Zea mays LOC100274483 – Dihydrolipoamide acetyltransferase component of pyruvate dehydrogenase complex

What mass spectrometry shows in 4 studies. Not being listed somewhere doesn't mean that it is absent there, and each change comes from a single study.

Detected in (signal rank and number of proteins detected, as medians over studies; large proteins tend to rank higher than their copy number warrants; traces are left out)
leaf  #460 of 1500 (1 study)
root  #1200 of 2100 (3 studies, 790 to 1400)

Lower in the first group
PEG osmotic stress vs control in tolerant line — leaves of popcorn maize seedlings of the osmotic-tolerant inbred line 1824-2 — 2.2× (n=3)
PEG osmotic stress vs control in sensitive line — leaves of popcorn maize seedlings of the osmotic-sensitive inbred line 1877-3 — 2.7× (n=3)
low nitrogen (10% N) vs high nitrogen (100% N) — roots of popcorn inbred line L80 (low nitrogen use efficiency) at V6 stage — quantified only in L80 high N (n=3)